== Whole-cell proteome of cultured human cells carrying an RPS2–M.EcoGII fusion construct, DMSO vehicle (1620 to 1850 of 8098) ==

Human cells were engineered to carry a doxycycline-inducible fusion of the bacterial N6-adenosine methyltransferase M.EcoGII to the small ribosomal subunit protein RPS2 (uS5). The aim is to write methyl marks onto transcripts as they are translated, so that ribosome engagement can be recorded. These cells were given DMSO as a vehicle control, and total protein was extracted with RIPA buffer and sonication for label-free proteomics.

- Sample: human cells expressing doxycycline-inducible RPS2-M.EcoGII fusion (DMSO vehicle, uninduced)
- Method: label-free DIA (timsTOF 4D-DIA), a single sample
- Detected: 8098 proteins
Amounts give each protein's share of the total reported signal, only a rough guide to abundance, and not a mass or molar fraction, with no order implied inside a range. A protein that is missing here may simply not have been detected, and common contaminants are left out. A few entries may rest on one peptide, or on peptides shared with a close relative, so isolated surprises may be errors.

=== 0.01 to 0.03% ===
Complex I assembly factor ACAD9, mitochondrial (ACAD9) [Q9H845]; Acyl-coenzyme A thioesterase 13 (ACOT13) [Q9NPJ3]; Alpha-actinin-1 (ACTN1) [P12814]; Double-stranded RNA-specific adenosine deaminase (ADAR) [P55265]; A-kinase anchor protein 1, mitochondrial (AKAP1) [Q92667]; E3 ubiquitin-protein ligase AMFR (AMFR) [Q9UKV5]; Annexin A4 (ANXA4) [P09525]; AP-3 complex subunit delta-1 (AP3D1) [O14617]; MICOS complex subunit MIC26 (APOO) [Q9BUR5]; Activating signal cointegrator 1 complex subunit 3 (ASCC3) [Q8N3C0]; V-type proton ATPase subunit S1 (ATP6AP1) [Q15904]; Flavin reductase (NADPH) (BLVRB) [P30043]; Bisphosphoglycerate mutase (BPGM) [P07738]; Cysteine--tRNA ligase, cytoplasmic (CARS1) [P49589]; Coiled-coil domain-containing protein 6 (CCDC6) [Q16204]; Cyclin-A2 (CCNA2) [P20248]; CD151 antigen (CD151) [P48509]; Cyclin-dependent kinase 11B (CDK11B/CDK11A) [P21127]; Cilia- and flagella-associated protein 20 (CFAP20) [Q9Y6A4]; Chitinase domain-containing protein 1 (CHID1) [Q9BWS9]; Chloride intracellular channel protein 4 (CLIC4) [Q9Y696]; Coatomer subunit gamma-2 (COPG2) [Q9UBF2]; COP9 signalosome complex subunit 7a (COPS7A) [Q9UBW8]; Cellular retinoic acid-binding protein 2 (CRABP2) [P29373]; Cytoplasmic tRNA 2-thiolation protein 1 (CTU1) [Q7Z7A3].
Dynactin subunit 1 (DCTN1) [Q14203]; DDRGK domain-containing protein 1 (DDRGK1) [Q96HY6]; ATP-dependent RNA helicase DDX39A (DDX39A) [O00148]; 5-hydroxymethyl-dUMP N-hydrolase (DNPH1) [O43598]; Dedicator of cytokinesis protein 7 (DOCK7) [Q96N67]; Cytoplasmic dynein 1 intermediate chain 2 (DYNC1I2) [Q13409]; Eukaryotic translation initiation factor 6 (EIF6) [P56537]; ER membrane protein complex subunit 3 (EMC3) [Q9P0I2]; Endoplasmic reticulum membrane protein complex subunit 7 (EMC7) [Q9NPA0]; Emerin (EMD) [P50402]; Protein 4.1 (EPB41) [P11171]; rRNA-processing protein FCF1 homolog (FCF1) [Q9Y324]; Peptidyl-prolyl cis-trans isomerase FKBP2 (FKBP2) [P26885]; Fibronectin (FN1) [P02751]; Golgi-specific brefeldin A-resistance guanine nucleotide exchange factor 1 (GBF1) [Q92538]; Guanine nucleotide-binding protein G(I)/G(S)/G(O) subunit gamma-5B (GNG5B/GNG5) [A0A804HLA8]; Alanine aminotransferase 2 (GPT2) [Q8TD30]; Glutathione reductase, mitochondrial (GSR) [P00390]; General transcription factor IIF subunit 1 (GTF2F1) [P35269]; General transcription factor 3C polypeptide 1 (GTF3C1) [Q12789]; Glycogenin-1 (GYG1) [P46976]; HEAT repeat-containing protein 3 (HEATR3) [Q7Z4Q2]; Beta-hexosaminidase subunit beta (HEXB) [P07686]; Porphobilinogen deaminase (HMBS) [P08397]; Heterogeneous nuclear ribonucleoprotein H2 (HNRNPH2) [P55795].
Heterochromatin protein 1-binding protein 3 (HP1BP3) [Q5SSJ5]; Isocitrate dehydrogenase [NAD] subunit gamma, mitochondrial (IDH3G) [P51553]; E3 ubiquitin-protein ligase Itchy homolog (ITCH) [Q96J02]; Kinesin-like protein KIF2A (KIF2A) [O00139]; Kynurenine--oxoglutarate transaminase 3 (KYAT3) [Q6YP21]; Microtubule-associated protein 1B (MAP1B) [P46821]; Microtubule-associated protein 1S (MAP1S) [Q66K74]; Serine/threonine-protein kinase MARK2 (MARK2) [Q7KZI7]; Methionine adenosyltransferase 2 subunit beta (MAT2B) [Q9NZL9]; 7SK snRNA methylphosphate capping enzyme (MEPCE) [Q7L2J0]; Mitochondrial genome maintenance exonuclease 1 (MGME1) [Q9BQP7]; Mannose-6-phosphate isomerase (MPI) [P34949]; Unconventional myosin-VI (MYO6) [Q9UM54]; Nuclear cap-binding protein subunit 2 (NCBP2) [P52298]; MKI67 FHA domain-interacting nucleolar phosphoprotein (NIFK) [Q9BYG3]; Nucleolar protein 11 (NOL11) [Q9H8H0]; Nucleoporin Nup37 (NUP37) [Q8NFH4]; Nuclear pore complex protein Nup88 (NUP88) [Q99567]; ORC ubiquitin ligase 1 (OBI1) [Q5W0B1]; p21-activated protein kinase-interacting protein 1 (PAK1IP1) [Q9NWT1]; Protein polybromo-1 (PBRM1) [Q86U86]; Choline-phosphate cytidylyltransferase A (PCYT1A/PCYT1B) [P49585]; 1-phosphatidylinositol 4,5-bisphosphate phosphodiesterase gamma-1 (PLCG1) [P19174]; Phosphomannomutase 2 (PMM2) [O15305]; DNA-directed RNA polymerase I subunit RPA34 (POLR1G) [O15446].
Protein kinase C iota type (PRKCI) [P41743]; Protein tyrosine phosphatase type IVA 1 (PTP4A1) [Q93096]; Serine/threonine-protein phosphatase 2A activator (PTPA) [Q15257]; Peroxisomal membrane protein 2 (PXMP2) [Q9NR77]; Pyrroline-5-carboxylate reductase 3 (PYCR3) [Q53H96]; Rab3 GTPase-activating protein catalytic subunit (RAB3GAP1) [Q15042]; Geranylgeranyl transferase type-2 subunit beta (RABGGTB) [P53611]; Rap1 GTPase-GDP dissociation stimulator 1 (RAP1GDS1) [P52306]; Retinol dehydrogenase 11 (RDH11) [Q8TC12]; Retinol dehydrogenase 13 (RDH13) [Q8NBN7]; Radixin (RDX) [P35241]; Transcription factor p65 (RELA) [Q04206]; Oligoribonuclease, mitochondrial (REXO2) [Q9Y3B8]; Regulator of microtubule dynamics protein 1 (RMDN1) [Q96DB5]; Ribosome production factor 1 (RPF1) [Q9H9Y2]; Ribonuclease P protein subunit p30 (RPP30) [P78346]; Protein SAAL1 (SAAL1) [Q96ER3]; Protein transport protein Sec23B (SEC23B) [Q15437]; Mitochondrial glutamate carrier 1 (SLC25A22) [Q9H936]; Ribosome biogenesis protein SLX9 homolog (SLX9) [Q9NSI2]; Sorting nexin-6 (SNX6) [Q9UNH7]; Superoxide dismutase [Cu-Zn] (SOD1) [P00441]; Serine/arginine-rich splicing factor 5 (SRSF5) [Q13243]; TBC1 domain family member 19 (TBC1D19) [Q8N5T2]; Telomere length regulation protein TEL2 homolog (TELO2) [Q9Y4R8].
Dimethyladenosine transferase 1, mitochondrial (TFB1M) [Q8WVM0]; Transmembrane protein 160 (TMEM160) [Q9NX00]; Transmembrane protein 263 (TMEM263) [Q8WUH6]; Thiol S-methyltransferase TMT1A (TMT1A) [Q9H8H3]; Mitochondrial import receptor subunit TOM34 (TOMM34) [Q15785]; TOX high mobility group box family member 4 (TOX4) [O94842]; EKC/KEOPS complex subunit TP53RK (TP53RK) [Q96S44]; Pachytene checkpoint protein 2 homolog (TRIP13) [Q15645]; Thyroid receptor-interacting protein 6 (TRIP6) [Q15654]; Thioredoxin reductase 1, cytoplasmic (TXNRD1) [Q16881]; Ubiquitin-like protein 4A (UBL4A) [P11441]; UTP--glucose-1-phosphate uridylyltransferase (UGP2) [Q16851]; U3 small nucleolar RNA-associated protein 18 homolog (UTP18) [Q9Y5J1]; WD repeat-containing protein 46 (WDR46) [O15213]; ATPase WRNIP1 (WRNIP1) [Q96S55]; Ubiquitin thioesterase OTU1 (YOD1) [Q5VVQ6].

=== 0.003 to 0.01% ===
Alanyl-tRNA editing protein Aarsd1 (AARSD1) [Q9BTE6]; Alkyldihydroxyacetonephosphate synthase, peroxisomal (AGPS) [O00116]; GTP:AMP phosphotransferase AK3, mitochondrial (AK3) [Q9UIJ7]; RNA helicase aquarius (AQR) [O60306]; ADP-ribosylation factor-like protein 2 (ARL2) [P36404]; ATP synthase subunit epsilon-like protein, mitochondrial (ATP5F1EP2/ATP5F1E) [Q5VTU8]; ATPase inhibitor, mitochondrial (ATP5IF1) [Q9UII2]; Beta-1,4-glucuronyltransferase 1 (B4GAT1) [O43505].
Integrator complex assembly factor BRAT1 (BRAT1) [Q6PJG6]; Uncharacterized protein C11orf98 (C11orf98) [E9PRG8]; Carnosine N-methyltransferase (CARNMT1) [Q8N4J0]; Translation initiation factor eIF2 assembly protein (CDC123) [O75794]; CGG triplet repeat-binding protein 1 (CGGBP1) [Q9UFW8]; Chromodomain-helicase-DNA-binding protein 1-like (CHD1L) [Q86WJ1]; Chromodomain-helicase-DNA-binding protein 8 (CHD8) [Q9HCK8]; CDGSH iron-sulfur domain-containing protein 2 (CISD2) [Q8N5K1].
Carboxymethylenebutenolidase homolog (CMBL) [Q96DG6]; CCR4-NOT transcription complex subunit 10 (CNOT10) [Q9H9A5]; Coronin-7 (CORO7) [P57737]; Cleavage and polyadenylation specificity factor subunit 2 (CPSF2) [Q9P2I0]; Cleavage stimulation factor subunit 2 tau variant (CSTF2T/CSTF2) [Q9H0L4]; Cleavage stimulation factor subunit 3 (CSTF3) [Q12996]; Catenin alpha-1 (CTNNA1/CTNNA2) [P35221]; CYFIP-related Rac1 interactor B (CYRIB) [Q9NUQ9].
DDB1- and CUL4-associated factor 13 (DCAF13) [Q9NV06]; Dynactin subunit 5 (DCTN5) [Q9BTE1]; ATP-dependent DNA helicase DDX31 (DDX31) [Q9H8H2]; Aspartyl aminopeptidase (DNPEP) [Q9ULA0]; Enhancer of mRNA-decapping protein 3 (EDC3) [Q96F86]; Elongator complex protein 1 (ELP1) [O95163]; Erlin-2 (ERLIN2) [O94905]; FAS-associated factor 1 (FAF1) [Q9UNN5].
RNA 2'-O-methyltransferase FBLL1 (FBLL1) [A6NHQ2]; Flotillin-1 (FLOT1) [O75955]; Ketosamine-3-kinase (FN3KRP) [Q9HA64]; GTPase-activating protein and VPS9 domain-containing protein 1 (GAPVD1) [Q14C86]; Lysosomal acid glucosylceramidase (GBA1) [P04062]; Glutaryl-CoA dehydrogenase, mitochondrial (GCDH) [Q92947]; GRB10-interacting GYF protein 2 (GIGYF2) [Q6Y7W6]; PDZ domain-containing protein GIPC3 (GIPC3/GIPC1) [Q8TF64].
COP9 signalosome complex subunit 1 (GPS1) [Q13098]; Glutamate-rich WD repeat-containing protein 1 (GRWD1) [Q9BQ67]; Haloacid dehalogenase-like hydrolase domain-containing 5 (HDHD5) [Q9BXW7]; Heat shock 70 kDa protein 14 (HSPA14) [Q0VDF9]; 17S U2 SnRNP complex component HTATSF1 (HTATSF1) [O43719]; Serine protease HTRA2, mitochondrial (HTRA2/HTRA3) [O43464]; Iron-sulfur cluster assembly factor IBA57, mitochondrial (IBA57) [Q5T440]; Inosine-5'-monophosphate dehydrogenase 1 (IMPDH1) [P20839].
IST1 homolog (IST1) [P53990]; Inositol-tetrakisphosphate 1-kinase (ITPK1) [Q13572]; Importin subunit alpha-3 (KPNA4) [O00629]; LEM domain-containing protein 2 (LEMD2) [Q8NC56]; U6 snRNA-associated Sm-like protein LSm7 (LSM7) [Q9UK45]; Microtubule-associated protein RP/EB family member 1 (MAPRE1) [Q15691]; Methionine aminopeptidase 1 (METAP1) [P53582]; rRNA methyltransferase 3, mitochondrial (MRM3) [Q9HC36].
SOSS complex subunit B2 (NABP1) [Q96AH0]; Nck-associated protein 1 (NCKAP1) [Q9Y2A7]; Nectin-2 (NECTIN2) [Q92692]; Serine/threonine-protein kinase Nek7 (NEK7) [Q8TDX7]; Negative elongation factor A (NELFA) [Q9H3P2]; Negative elongation factor E (NELFE) [P18615]; NHL repeat-containing protein 2 (NHLRC2) [Q8NBF2]; Nucleolar protein 6 (NOL6) [Q9H6R4].
NudC domain-containing protein 1 (NUDCD1) [Q96RS6]; Nuclear mitotic apparatus protein 1 (NUMA1) [Q14980]; Protein kinase C and casein kinase substrate in neurons protein 3 (PACSIN3) [Q9UKS6]; PDZ and LIM domain protein 5 (PDLIM5) [Q96HC4]; Phosphopentomutase (PGM2) [Q96G03]; Phosphatidylinositol 5-phosphate 4-kinase type-2 gamma (PIP4K2C) [Q8TBX8]; Pleiotropic regulator 1 (PLRG1) [O43660]; DNA polymerase epsilon subunit 3 (POLE3) [Q9NRF9].
Suppressor of SWI4 1 homolog (PPAN) [Q9NQ55]; Periphilin-1 (PPHLN1) [Q8NEY8]; Protein phosphatase 1F (PPM1F) [P49593]; Serine/threonine-protein phosphatase 2A 56 kDa regulatory subunit gamma isoform (PPP2R5C) [Q13362]; Phosphoserine phosphatase (PSPH) [P78330]; Transcriptional activator protein Pur-alpha (PURA) [Q00577]; Pseudouridylate synthase 7 homolog (PUS7) [Q96PZ0]; Ras-related protein Rab-32 (RAB32) [Q13637].
Geranylgeranyl transferase type-2 subunit alpha (RABGGTA) [Q92696]; Histone-binding protein RBBP7 (RBBP7) [Q16576]; Serine hydrolase RBBP9 (RBBP9) [O75884]; Pre-mRNA-splicing factor RBM22 (RBM22) [Q9NW64]; RNA-binding protein 28 (RBM28) [Q9NW13]; Serine/threonine-protein kinase RIO1 (RIOK1) [Q9BRS2]; E3 ubiquitin-protein ligase BRE1A (RNF20) [Q5VTR2]; Ras-related protein R-Ras2 (RRAS2) [P62070].
Ribonucleoside-diphosphate reductase subunit M2 B (RRM2B) [Q7LG56]; Phosphatidylinositol-3-phosphatase SAC1 (SACM1L) [Q9NTJ5]; SR-related and CTD-associated factor 8 (SCAF8) [Q9UPN6]; Secretory carrier-associated membrane protein 2 (SCAMP2) [O15127]; Sex comb on midleg-like protein 2 (SCML2) [Q9UQR0]; Serpin B6 (SERPINB6) [P35237]; Paired amphipathic helix protein Sin3a (SIN3A) [Q96ST3]; Solute carrier family 2, facilitated glucose transporter member 1 (SLC2A1) [P11166].
Proto-oncogene tyrosine-protein kinase Src (SRC/YES1/FYN) [P12931]; Signal recognition particle receptor subunit beta (SRPRB) [Q9Y5M8]; Tubulin-specific chaperone D (TBCD) [Q9BTW9]; THO complex subunit 1 (THOC1) [Q96FV9]; THO complex subunit 5 (THOC5) [Q13769]; THO complex subunit 6 (THOC6) [Q86W42]; Cell cycle control protein 50B (TMEM30B/TMEM30A) [Q3MIR4]; DNA topoisomerase 2-beta (TOP2B) [Q02880].
TP53-binding protein 1 (TP53BP1) [Q12888]; tRNA (guanine(26)-N(2))-dimethyltransferase (TRMT1) [Q9NXH9]; NEDD8-activating enzyme E1 catalytic subunit (UBA3) [Q8TBC4]; Ubiquitin-associated protein 2 (UBAP2) [Q5T6F2]; Protein unc-119 homolog B (UNC119B/UNC119) [A6NIH7]; Cytochrome b-c1 complex subunit 1, mitochondrial (UQCRC1) [P31930]; Vacuolar protein sorting-associated protein 11 homolog (VPS11) [Q9H270]; Vacuolar protein-sorting-associated protein 36 (VPS36) [Q86VN1].
WD repeat-containing protein 5B (WDR5B/WDR5) [Q86VZ2]; CAAX prenyl protease 1 homolog (ZMPSTE24) [O75844]; Protein ZNRD2 (ZNRD2) [O60232].